# lysosome membrane protein 2 precursor (NP_001231084.1) in Sus scrofa

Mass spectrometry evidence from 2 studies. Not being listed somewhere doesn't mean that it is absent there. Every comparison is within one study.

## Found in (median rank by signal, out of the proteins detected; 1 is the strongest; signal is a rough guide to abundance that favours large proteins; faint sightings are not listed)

- skeletal muscle [rank 1400 of 2100 (1 study)]
- muscle satellite cells [rank 1700 of 2700 (1 study)]

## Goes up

- differentiated vs proliferating, DMD, in satellite cells isolated from skeletal muscle of 3-day-old pigs and expanded in culture: 2.1-fold (n=4)